Title: Rab3 Ras-related protein Rab-3 in Drosophila melanogaster

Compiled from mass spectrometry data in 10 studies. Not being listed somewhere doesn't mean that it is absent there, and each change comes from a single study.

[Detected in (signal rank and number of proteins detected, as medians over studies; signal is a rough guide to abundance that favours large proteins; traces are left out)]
- head | no. 580 of 4600 (4 studies, 210 to 740)
- whole body | no. 1300 of 4300 (2 studies, 890 to 1700)
- prepupa | no. 3300 of 6900 (1 study)

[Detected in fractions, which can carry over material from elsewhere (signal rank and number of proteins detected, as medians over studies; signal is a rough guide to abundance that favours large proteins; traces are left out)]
- brain, mitochondria | no. 260 of 2000 (1 study)

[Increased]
- POLγ exonuclease-deficient mtDNA mutator vs tamas wild-type control — whole third instar Drosophila melanogaster larvae — 1.9-fold (n=4)

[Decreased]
- P. entomophila infection (16 h) vs uninfected — dissected guts of adult female Drosophila melanogaster — 1.5-fold (n=5)

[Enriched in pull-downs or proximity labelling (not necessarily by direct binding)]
- active TurboID-Rab2 Q65L vs inactive TurboID-Rab2 S20N — streptavidin pull-downs of biotinylated proteins from flies with pan-neuronal expression of TurboID-Rab2 — 3.4-fold (n=4)